Dhodh – Dihydroorotate dehydrogenase (quinone), mitochondrial in Cricetulus griseus

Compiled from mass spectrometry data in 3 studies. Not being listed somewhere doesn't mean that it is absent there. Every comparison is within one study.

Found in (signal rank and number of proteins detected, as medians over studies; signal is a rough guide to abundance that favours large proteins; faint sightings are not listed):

CHO-K1GS cells	rank 390 of 4700 (1 study)
CHO-K1 cells	rank 1100 of 4400 (3 studies, 660 to 1100)

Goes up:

stationary phase (168 h) vs exponential growth phase (96 h) [non-antibody-producing CHO-K1GS cells grown in shake-flask culture]: 1.5x (n=4)